## Cyp24a1 – 1,25-dihydroxyvitamin D(3) 24-hydroxylase, mitochondrial in Mus musculus [Q64441]

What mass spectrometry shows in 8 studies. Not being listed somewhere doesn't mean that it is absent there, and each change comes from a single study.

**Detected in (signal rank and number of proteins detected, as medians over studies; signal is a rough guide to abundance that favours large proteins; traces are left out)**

- kidney | #4000 of 7100 (6 studies, 3100 to 7300)
- kidney tubules | #4500 of 6600 (1 study)

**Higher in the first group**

- ischemia-reperfusion injury vs sham, both on control diet, in kidney of male mice: quantified only in IRI control diet (n=3)
- ischemia-reperfusion injury vs sham, both on methionine-deprived diet, in kidney of male mice: 5.9x (n=3)
- methionine-deprived diet vs control diet, both after ischemia-reperfusion injury, in kidney of male mice: 3.7x (n=3)